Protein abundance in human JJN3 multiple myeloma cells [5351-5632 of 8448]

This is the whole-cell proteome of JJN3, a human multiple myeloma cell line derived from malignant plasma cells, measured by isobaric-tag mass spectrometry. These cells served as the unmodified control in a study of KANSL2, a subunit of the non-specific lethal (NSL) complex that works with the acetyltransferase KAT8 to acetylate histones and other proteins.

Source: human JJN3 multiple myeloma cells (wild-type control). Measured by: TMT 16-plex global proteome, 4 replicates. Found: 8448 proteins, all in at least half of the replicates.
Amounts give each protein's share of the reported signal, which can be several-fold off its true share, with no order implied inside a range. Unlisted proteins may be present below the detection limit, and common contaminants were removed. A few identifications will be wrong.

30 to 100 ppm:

| Gene | Protein id | Protein |
| --- | --- | --- |
| ABHD6 | Q9BV23 | Monoacylglycerol lipase ABHD6 |
| ACSS2 | Q9NR19 | Acetyl-coenzyme A synthetase, cytoplasmic |
| ADM | P35318 | Pro-adrenomedullin |
| AGTPBP1 | Q9UPW5 | Cytosolic carboxypeptidase 1 |
| AIRIM | Q9NX04 | AFG2-interacting ribosome maturation factor |
| AKR7A2 | O43488 | Aflatoxin B1 aldehyde reductase member 2 |
| AKT1S1 | Q96B36 | Proline-rich AKT1 substrate 1 |
| ALDH1A1 | P00352 | Aldehyde dehydrogenase 1A1 |
| ALS2 | Q96Q42 | Alsin |
| ANAPC16 | Q96DE5 | Anaphase-promoting complex subunit 16 |
| ANKRD52 | Q8NB46 | Serine/threonine-protein phosphatase 6 regulatory ankyrin repeat subunit C |
| AP3M2 | P53677 | AP-3 complex subunit mu-2 |
| AP5M1 | Q9H0R1 | AP-5 complex subunit mu-1 |
| APOBEC3B | Q9UH17 | DNA dC->dU-editing enzyme APOBEC-3B |
| APTX | Q7Z2E3 | Aprataxin |
| ARHGAP6 | O43182 | Rho GTPase-activating protein 6 |
| ARID5A | Q03989 | AT-rich interactive domain-containing protein 5A |
| ARMH3 | Q5T2E6 | Armadillo-like helical domain-containing protein 3 |
| ASB6 | Q9NWX5 | Ankyrin repeat and SOCS box protein 6 |
| ATG9A | Q7Z3C6 | Autophagy-related protein 9A |
| BARD1 | Q99728 | BRCA1-associated RING domain protein 1 |
| BCL7B | Q9BQE9 | B-cell CLL/lymphoma 7 protein family member B |
| BCORL1 | Q5H9F3 | BCL-6 corepressor-like protein 1 |
| BLOC1S1 | P78537 | Biogenesis of lysosome-related organelles complex 1 subunit 1 |
| BLVRB | P30043 | Flavin reductase (NADPH) |
| BOLA3 | Q53S33 | BolA-like protein 3 |
| BTN2A1 | Q7KYR7 | Butyrophilin subfamily 2 member A1 |
| C19orf47 | Q8N9M1 | Uncharacterized protein C19orf47 |
| C7orf25 | Q9BPX7 | UPF0415 protein C7orf25 |
| CADPS2 | Q86UW7 | Calcium-dependent secretion activator 2 |
| CCDC102A | Q96A19 | Coiled-coil domain-containing protein 102A |
| CCDC106 | Q9BWC9 | Coiled-coil domain-containing protein 106 |
| CCDC82 | Q8N4S0 | Coiled-coil domain-containing protein 82 |
| CDC123 | O75794 | Translation initiation factor eIF2 assembly protein |
| CDCA3 | Q99618 | Cell division cycle-associated protein 3 |
| CDK14 | O94921 | Cyclin-dependent kinase 14 |
| CDK8 | P49336 | Cyclin-dependent kinase 8 |
| CHD6 | Q8TD26 | Chromodomain-helicase-DNA-binding protein 6 |
| CHMP4C | Q96CF2 | Charged multivesicular body protein 4c |
| CHPF | Q8IZ52 | Chondroitin sulfate synthase 2 |
| COPS7A | Q9UBW8 | COP9 signalosome complex subunit 7a |
| COPS7B | Q9H9Q2 | COP9 signalosome complex subunit 7b |
| COX11 | Q9Y6N1 | Cytochrome c oxidase assembly protein COX11, mitochondrial |
| COX7A2L | O14548 | Cytochrome c oxidase subunit 7A2-like, mitochondrial |
| CPQ | Q9Y646 | Carboxypeptidase Q |
| CRK | P46108 | Adapter molecule crk |
| DAPK3 | O43293 | Death-associated protein kinase 3 |
| DDA1 | Q9BW61 | DET1- and DDB1-associated protein 1 |
| DDB2 | Q92466 | DNA damage-binding protein 2 |
| DDX11 | Q96FC9 | ATP-dependent DNA helicase DDX11 |
| DENND1A | Q8TEH3 | DENN domain-containing protein 1A |
| DENND3 | A2RUS2 | DENN domain-containing protein 3 |
| DHX35 | Q9H5Z1 | Probable ATP-dependent RNA helicase DHX35 |
| DIP2C | Q9Y2E4 | Disco-interacting protein 2 homolog C |
| DIPK1A | Q5T7M9 | Divergent protein kinase domain 1A |
| DMXL2 | Q8TDJ6 | DmX-like protein 2 |
| DPH7 | Q9BTV6 | Diphthine methyltransferase |
| DPP8 | Q6V1X1 | Dipeptidyl peptidase 8 |
| DYM | Q7RTS9 | Dymeclin |
| ECE1 | P42892 | Endothelin-converting enzyme 1 |
| ERC2 | O15083 | ERC protein 2 |
| FBH1 | Q8NFZ0 | F-box DNA helicase 1 |
| FBXL12 | Q9NXK8 | F-box/LRR-repeat protein 12 |
| FBXL20 | Q96IG2 | F-box/LRR-repeat protein 20 |
| FCHO2 | Q0JRZ9 | F-BAR domain only protein 2 |
| FHIP1B | Q8N612 | FHF complex subunit HOOK-interacting protein 1B |
| FIS1 | Q9Y3D6 | Mitochondrial fission 1 protein |
| GABPB2 | Q8TAK5 | GA-binding protein subunit beta-2 |
| GALE | Q14376 | UDP-glucose 4-epimerase |
| GALT | P07902 | Galactose-1-phosphate uridylyltransferase |
| GATAD1 | Q8WUU5 | GATA zinc finger domain-containing protein 1 |
| GK5 | Q6ZS86 | Glycerol kinase 5 |
| GNPTG | Q9UJJ9 | N-acetylglucosamine-1-phosphotransferase subunit gamma |
| GPC4 | O75487 | Glypican-4 |
| GTF3C6 | Q969F1 | General transcription factor 3C polypeptide 6 |
| HDAC6 | Q9UBN7 | Protein deacetylase HDAC6 |
| HDAC9 | Q9UKV0 | Histone deacetylase 9 |
| HEBP1 | Q9NRV9 | Heme-binding protein 1 |
| HSCB | Q8IWL3 | Iron-sulfur cluster co-chaperone protein HscB |
| IGFBP3 | P17936 | Insulin-like growth factor-binding protein 3 |
| IMPACT | Q9P2X3 | Protein IMPACT |
| INAFM2 | P0DMQ5 | Putative transmembrane protein INAFM2 |
| INTS6L | Q5JSJ4 | Integrator complex subunit 6-like |
| ITM2B | Q9Y287 | Integral membrane protein 2B |
| JUP | P14923 | Junction plakoglobin |
| KAT2A | Q92830 | Histone acetyltransferase KAT2A |
| KLHL18 | O94889 | Kelch-like protein 18 |
| LAMP5 | Q9UJQ1 | Lysosome-associated membrane glycoprotein 5 |
| LHPP | Q9H008 | Phospholysine phosphohistidine inorganic pyrophosphate phosphatase |
| LIX1L | Q8IVB5 | LIX1-like protein |
| LLGL2 | Q6P1M3 | LLGL scribble cell polarity complex component 2 |
| LRRC42 | Q9Y546 | Leucine-rich repeat-containing protein 42 |
| LRRC8A | Q8IWT6 | Volume-regulated anion channel subunit LRRC8A |
| LYSMD3 | Q7Z3D4 | LysM and putative peptidoglycan-binding domain-containing protein 3 |
| MAF | O75444 | Transcription factor Maf |
| MAN1A2 | O60476 | Mannosyl-oligosaccharide 1,2-alpha-mannosidase IB |
| MAPK9 | P45984 | Mitogen-activated protein kinase 9 |
| MARCHF7 | Q9H992 | E3 ubiquitin-protein ligase MARCHF7 |
| MAST3 | O60307 | Microtubule-associated serine/threonine-protein kinase 3 |
| MBTD1 | Q05BQ5 | MBT domain-containing protein 1 |
| MBTPS1 | Q14703 | Membrane-bound transcription factor site-1 protease |
| MCRIP1 | C9JLW8 | Mapk-regulated corepressor-interacting protein 1 |
| MCRS1 | Q96EZ8 | Microspherule protein 1 |
| MEAK7 | Q6P9B6 | MTOR-associated protein MEAK7 |
| MELTF | P08582 | Melanotransferrin |
| MFNG | O00587 | Beta-1,3-N-acetylglucosaminyltransferase manic fringe |
| MINDY3 | Q9H8M7 | Ubiquitin carboxyl-terminal hydrolase MINDY-3 |
| MRNIP | Q6NTE8 | MRN complex-interacting protein |
| MRPL20 | Q9BYC9 | Large ribosomal subunit protein bL20m |
| MRPL35 | Q9NZE8 | Large ribosomal subunit protein bL35m |
| MRS2 | Q9HD23 | Magnesium transporter MRS2 homolog, mitochondrial |
| MSL3 | Q8N5Y2 | MSL complex subunit 3 |
| MSMO1 | Q15800 | Methylsterol monooxygenase 1 |
| MTX3 | Q5HYI7 | Metaxin-3 |
| MUTYH | Q9UIF7 | Adenine DNA glycosylase |
| MXRA7 | P84157 | Matrix-remodeling-associated protein 7 |
| MYEF2 | Q9P2K5 | Myelin expression factor 2 |
| NAA40 | Q86UY6 | N-alpha-acetyltransferase 40 |
| NAAA | Q02083 | N-acylethanolamine-hydrolyzing acid amidase |
| NAXD | Q8IW45 | ATP-dependent (S)-NAD(P)H-hydrate dehydratase |
| NDUFB8 | O95169 | NADH dehydrogenase [ubiquinone] 1 beta subcomplex subunit 8, mitochondrial |
| NLRX1 | Q86UT6 | NLR family member X1 |
| NOMO1 | Q15155 | BOS complex subunit NOMO1 |
| NPRL2 | Q8WTW4 | GATOR1 complex protein NPRL2 |
| NT5DC3 | Q86UY8 | 5'-nucleotidase domain-containing protein 3 |
| NUDCD2 | Q8WVJ2 | NudC domain-containing protein 2 |
| OPA3 | Q9H6K4 | Optic atrophy 3 protein |
| OPLAH | O14841 | 5-oxoprolinase |
| PDCD2L | Q9BRP1 | Programmed cell death protein 2-like |
| PDCL | Q13371 | Phosducin-like protein |
| PDCL3 | Q9H2J4 | Phosducin-like protein 3 |
| PEX6 | Q13608 | Peroxisomal ATPase PEX6 |
| PFKFB2 | O60825 | 6-phosphofructo-2-kinase/fructose-2,6-bisphosphatase 2 |
| PHC2 | Q8IXK0 | Polyhomeotic-like protein 2 |
| PHKG2 | P15735 | Phosphorylase b kinase gamma catalytic chain, liver/testis isoform |
| PHLPP1 | O60346 | PH domain leucine-rich repeat-containing protein phosphatase 1 |
| PICK1 | Q9NRD5 | PRKCA-binding protein |
| PITHD1 | Q9GZP4 | PITH domain-containing protein 1 |
| PLEKHA7 | Q6IQ23 | Pleckstrin homology domain-containing family A member 7 |
| PLEKHG4 | Q58EX7 | Puratrophin-1 |
| POFUT2 | Q9Y2G5 | GDP-fucose protein O-fucosyltransferase 2 |
| POLG2 | Q9UHN1 | DNA polymerase subunit gamma-2 |
| POLR1D | P0DPB5 | Protein POLR1D, isoform 2 |
| PPP1R11 | O60927 | E3 ubiquitin-protein ligase PPP1R11 |
| PRNP | P04156 | Major prion protein |
| PRPF40B | Q6NWY9 | Pre-mRNA-processing factor 40 homolog B |
| PSMC3IP | Q9P2W1 | Homologous-pairing protein 2 homolog |
| PTBP3 | O95758 | Polypyrimidine tract-binding protein 3 |
| PTEN | P60484 | Phosphatidylinositol 3,4,5-trisphosphate 3-phosphatase and dual-specificity protein phosphatase PTEN |
| PTPMT1 | Q8WUK0 | Phosphatidylglycerophosphatase and protein-tyrosine phosphatase 1 |
| PTPN22 | Q9Y2R2 | Tyrosine-protein phosphatase non-receptor type 22 |
| PTTG1/PTTG2/PTTG3P | O95997 | Securin |
| PWWP3A | Q2TAK8 | PWWP domain-containing DNA repair factor 3A |
| R3HCC1L | Q7Z5L2 | Coiled-coil domain-containing protein R3HCC1L |
| RAB24 | Q969Q5 | Ras-related protein Rab-24 |
| RAB30 | Q15771 | Ras-related protein Rab-30 |
| RAB39B | Q96DA2 | Ras-related protein Rab-39B |
| RAB5IF | Q9BUV8 | GEL complex subunit OPTI |
| RAB8B | Q92930 | Ras-related protein Rab-8B |
| RBM47 | A0AV96 | RNA-binding protein 47 |
| RBMS1 | P29558 | RNA-binding motif, single-stranded-interacting protein 1 |
| RFXANK | O14593 | DNA-binding protein RFXANK |
| RMC1 | Q96DM3 | Regulator of MON1-CCZ1 complex |
| RMI1 | Q9H9A7 | RecQ-mediated genome instability protein 1 |
| RNF34 | Q969K3 | E3 ubiquitin-protein ligase RNF34 |
| RP2 | O75695 | Protein XRP2 |
| RPL37 | P61927 | Large ribosomal subunit protein eL37 |
| SCAP | Q12770 | Sterol regulatory element-binding protein cleavage-activating protein |
| SDR16C5 | Q8N3Y7 | Epidermal retinol dehydrogenase 2 |
| SELENOO | Q9BVL4 | Protein adenylyltransferase SelO, mitochondrial |
| SEPHS2 | Q99611 | Selenide, water dikinase 2 |
| SH3BP2 | P78314 | SH3 domain-binding protein 2 |
| SKIL | P12757 | Ski-like protein |
| SLAMF7 | Q9NQ25 | SLAM family member 7 |
| SLC16A10 | Q8TF71 | Monocarboxylate transporter 10 |
| SLC35F2 | Q8IXU6 | Solute carrier family 35 member F2 |
| SLC37A4 | O43826 | Glucose-6-phosphate exchanger SLC37A4 |
| SLC39A14 | Q15043 | Metal cation symporter ZIP14 |
| SLC4A4 | Q9Y6R1 | Electrogenic sodium bicarbonate cotransporter 1 |
| SNAPIN | O95295 | SNARE-associated protein Snapin |
| SNX15 | Q9NRS6 | Sorting nexin-15 |
| SREBF2 | Q12772 | Sterol regulatory element-binding protein 2 |
| ST6GAL1 | P15907 | Beta-galactoside alpha-2,6-sialyltransferase 1 |
| STARD7 | Q9NQZ5 | StAR-related lipid transfer protein 7, mitochondrial |
| STAT4 | Q14765 | Signal transducer and activator of transcription 4 |
| STK17A | Q9UEE5 | Serine/threonine-protein kinase 17A |
| STX6 | O43752 | Syntaxin-6 |
| SYVN1 | Q86TM6 | E3 ubiquitin-protein ligase synoviolin |
| TARBP1 | Q13395 | tRNA (guanosine(18)-2'-O)-methyltransferase TARBP1 |
| TBC1D25 | Q3MII6 | TBC1 domain family member 25 |
| TENT5C | Q5VWP2 | Terminal nucleotidyltransferase 5C |
| TFB1M | Q8WVM0 | Dimethyladenosine transferase 1, mitochondrial |
| THEM6 | Q8WUY1 | Protein THEM6 |
| THG1L | Q9NWX6 | Probable tRNA(His) guanylyltransferase |
| TMA7/TMA7B | Q9Y2S6 | Translation machinery-associated protein 7 |
| TMEM126A | Q9H061 | Transmembrane protein 126A |
| TNFRSF10D | Q9UBN6 | Tumor necrosis factor receptor superfamily member 10D |
| TNFRSF13B | O14836 | Tumor necrosis factor receptor superfamily member 13B |
| TNKS | O95271 | Poly [ADP-ribose] polymerase tankyrase-1 |
| TRMT44 | Q8IYL2 | Probable tRNA (uracil-O(2)-)-methyltransferase |
| TRMT61A | Q96FX7 | tRNA (adenine(58)-N(1))-methyltransferase catalytic subunit TRMT61A |
| TSPYL1 | Q9H0U9 | Testis-specific Y-encoded-like protein 1 |
| TXNL4B | Q9NX01 | Thioredoxin-like protein 4B |
| UBE2F | Q969M7 | NEDD8-conjugating enzyme UBE2F |
| UBE3D | Q7Z6J8 | E3 ubiquitin-protein ligase E3D |
| VAMP8 | Q9BV40 | Vesicle-associated membrane protein 8 |
| WBP2 | Q969T9 | WW domain-binding protein 2 |
| WDR24 | Q96S15 | GATOR2 complex protein WDR24 |
| WDR89 | Q96FK6 | WD repeat-containing protein 89 |
| WIPI2 | Q9Y4P8 | WD repeat domain phosphoinositide-interacting protein 2 |
| XPR1 | Q9UBH6 | Solute carrier family 53 member 1 |
| YKT6 | O15498 | Synaptobrevin homolog YKT6 |
| ZCCHC7 | Q8N3Z6 | Zinc finger CCHC domain-containing protein 7 |
| ZFYVE27 | Q5T4F4 | Protrudin |
| ZHX3 | Q9H4I2 | Zinc fingers and homeoboxes protein 3 |
| ZNF131 | P52739 | Zinc finger protein 131 |
| ZNF146 | Q15072 | Zinc finger protein OZF |

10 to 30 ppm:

| Symbol | Protein id | Name |
| --- | --- | --- |
| ABHD15 | Q6UXT9 | Protein ABHD15 |
| ANKRD54 | Q6NXT1 | Ankyrin repeat domain-containing protein 54 |
| AP1G2 | O75843 | AP-1 complex subunit gamma-like 2 |
| APBB1IP | Q7Z5R6 | Amyloid beta A4 precursor protein-binding family B member 1-interacting protein |
| ATF1 | P18846 | Cyclic AMP-dependent transcription factor ATF-1 |
| ATP6V1D | Q9Y5K8 | V-type proton ATPase subunit D |
| ATXN7 | O15265 | Ataxin-7 |
| BOLA1 | Q9Y3E2 | BolA-like protein 1 |
| C18orf21 | Q32NC0 | UPF0711 protein C18orf21 |
| CANT1 | Q8WVQ1 | Soluble calcium-activated nucleotidase 1 |
| CCDC77 | Q9BR77 | Coiled-coil domain-containing protein 77 |
| CD247 | P20963 | T-cell surface glycoprotein CD3 zeta chain |
| CDCA7L | Q96GN5 | Cell division cycle-associated 7-like protein |
| CMC4 | P56277 | Cx9C motif-containing protein 4 |
| CTBS | Q01459 | Di-N-acetylchitobiase |
| DUSP3 | P51452 | Dual specificity protein phosphatase 3 |
| ELMOD2 | Q8IZ81 | ELMO domain-containing protein 2 |
| EPM2AIP1 | Q7L775 | EPM2A-interacting protein 1 |
| EZH1 | Q92800 | Histone-lysine N-methyltransferase EZH1 |
| FAM32A | Q9Y421 | Protein FAM32A |
| FBXO11 | Q86XK2 | F-box only protein 11 |
| FBXO6 | Q9NRD1 | F-box only protein 6 |
| GALNS | P34059 | N-acetylgalactosamine-6-sulfatase |
| GEMIN8 | Q9NWZ8 | Gem-associated protein 8 |
| GFER | P55789 | FAD-linked sulfhydryl oxidase ALR |
| GGT7 | Q9UJ14 | Glutathione hydrolase 7 |
| GMEB1 | Q9Y692 | Glucocorticoid modulatory element-binding protein 1 |
| GTF2H4 | Q92759 | General transcription factor IIH subunit 4 |
| HOOK1 | Q9UJC3 | Protein Hook homolog 1 |
| LCMT2 | O60294 | tRNA wybutosine-synthesizing protein 4 |
| LIN37 | Q96GY3 | Protein lin-37 homolog |
| MAGED1 | Q9Y5V3 | Melanoma-associated antigen D1 |
| MANEA | Q5SRI9 | Glycoprotein endo-alpha-1,2-mannosidase |
| MBIP | Q9NS73 | MAP3K12-binding inhibitory protein 1 |
| MED22 | Q15528 | Mediator of RNA polymerase II transcription subunit 22 |
| MMGT1 | Q8N4V1 | ER membrane protein complex subunit 5 |
| MYL6B | P14649 | Myosin light chain 6B |
| NAP1L5 | Q96NT1 | Nucleosome assembly protein 1-like 5 |
| NRF1 | Q16656 | Nuclear respiratory factor 1 |
| NUP58 | Q9BVL2 | Nucleoporin p58/p45 |
| PEAK1 | Q9H792 | Inactive tyrosine-protein kinase PEAK1 |
| PPFIBP1 | Q86W92 | Liprin-beta-1 |
| PPIP5K1 | Q6PFW1 | Inositol hexakisphosphate and diphosphoinositol-pentakisphosphate kinase 1 |
| PTGR2 | Q8N8N7 | Prostaglandin reductase 2 |
| Q9UF83 | Q9UF83 | Uncharacterized protein DKFZp434B061 |
| RAB11FIP5 | Q9BXF6 | Rab11 family-interacting protein 5 |
| RSL24D1 | Q9UHA3 | Probable ribosome biogenesis protein RLP24 |
| S100A11 | P31949 | Protein S100-A11 |
| SENP2 | Q9HC62 | Sentrin-specific protease 2 |
| SF3B6 | Q9Y3B4 | Splicing factor 3B subunit 6 |
| SH3BP5L | Q7L8J4 | SH3 domain-binding protein 5-like |
| SLC19A1 | P41440 | Reduced folate transporter |
| SNX16 | P57768 | Sorting nexin-16 |
| SSX1 | Q16384 | Protein SSX1 |
| STK25 | O00506 | Serine/threonine-protein kinase 25 |
| STXBP1 | P61764 | Syntaxin-binding protein 1 |
| SYNJ2BP-COX16 | A0A087WYV9 | Cytochrome c oxidase assembly protein COX16 homolog, mitochondrial |
| TAF1C | Q15572 | TATA box-binding protein-associated factor RNA polymerase I subunit C |
| TBC1D31 | Q96DN5 | TBC1 domain family member 31 |
| TIFA | Q96CG3 | TRAF-interacting protein with FHA domain-containing protein A |
| TMEM135 | Q86UB9 | Transmembrane protein 135 |
| VAMP3 | Q15836 | Vesicle-associated membrane protein 3 |
| WDFY3 | Q8IZQ1 | WD repeat and FYVE domain-containing protein 3 |
| ZBTB8OS | Q8IWT0 | Protein archease |
| ZNF460 | Q14592 | Zinc finger protein 460 |